A0A0R4J3N1 (AAA+ ATPase domain-containing protein), Glycine max

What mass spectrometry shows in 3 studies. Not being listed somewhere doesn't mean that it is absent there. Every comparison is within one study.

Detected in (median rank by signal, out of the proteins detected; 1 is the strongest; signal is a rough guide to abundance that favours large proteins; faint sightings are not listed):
seed — no. 220 of 3500 (1 study)
alternative protein food — no. 640 of 4300 (1 study)
leaf — no. 1100 of 7200 (1 study)